## WDR45, WD repeat domain phosphoinositide-interacting protein 4 in Sus scrofa [A0A8X9AEI4]

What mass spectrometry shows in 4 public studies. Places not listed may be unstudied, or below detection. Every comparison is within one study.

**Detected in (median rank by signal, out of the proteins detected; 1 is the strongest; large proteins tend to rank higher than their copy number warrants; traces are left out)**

caudate nucleus	no. 2300 of 5100 (1 study)
distal colon	no. 2200 of 3200 (1 study)
longissimus dorsi muscle	no. 2800 of 5100 (1 study)
cerebral cortex	no. 3100 of 4600 (1 study)
pancreatic ductal organoids	no. 5200 of 8300 (1 study)